== Whole saliva proteins in primary Sjögren's disease compared with healthy controls ==

Primary Sjögren's disease is an autoimmune condition in which lymphocytes infiltrate the salivary and lacrimal glands, leading to dry mouth and dry eyes. Whole saliva from women diagnosed by ACR-EULAR criteria was compared with saliva from healthy controls using label-free mass spectrometry.

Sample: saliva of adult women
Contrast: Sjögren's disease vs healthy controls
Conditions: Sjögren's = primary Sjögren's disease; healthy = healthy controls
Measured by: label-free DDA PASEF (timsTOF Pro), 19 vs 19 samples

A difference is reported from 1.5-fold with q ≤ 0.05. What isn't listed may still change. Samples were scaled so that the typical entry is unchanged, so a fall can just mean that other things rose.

Of 512 proteins tested, 7 were higher and 9 lower in “Sjögren's” than in “healthy”.

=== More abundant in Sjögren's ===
symbol,protein_id,protein_name,factor,replicates_agreeing
CARD9,Q9H257,Caspase recruitment domain-containing protein 9,6.7-fold,7/7
CYCS,P99999,Cytochrome c,4.5-fold,18/18
DBI,P07108,Acyl-CoA-binding protein,3.5-fold,17/19
KLK8,O60259,Kallikrein-8,2.9-fold,18/18
IGHV3-7,P01780,Immunoglobulin heavy variable 3-7,2.8-fold,16/17
LYPD3,O95274,Ly6/PLAUR domain-containing protein 3,2.5-fold,18/19
HSPE1,P61604,"10 kDa heat shock protein, mitochondrial",2.3-fold,16/17

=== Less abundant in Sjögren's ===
gene_name,accession,name,factor,replicates_agreeing
RAC2,P15153,Ras-related C3 botulinum toxin substrate 2,4.8-fold,13/13
CORO1A,P31146,Coronin-1A,3.6-fold,14/14
CTSG,P08311,Cathepsin G,3.5-fold,14/16
MYL6,P60660,Myosin light polypeptide 6,3.2-fold,17/19
HSP90AA1,P07900,Heat shock protein HSP 90-alpha,2.8-fold,13/13
LCP1,P13796,Plastin-2,2.6-fold,16/19
IGHG2,P01859,Immunoglobulin heavy constant gamma 2,2.6-fold,17/19
RHOA/RHOC,P61586,Transforming protein RhoA,2.1-fold,16/18
PFN1,P07737,Profilin-1,1.6-fold,17/19

Several of the proteins lower in patients are typical of leukocytes, including RAC2, coronin-1A, plastin-2 and cathepsin G. This may reflect fewer immune cells in the collected saliva rather than altered gland secretion. CARD9, an adaptor in innate immune signalling, shows the largest increase.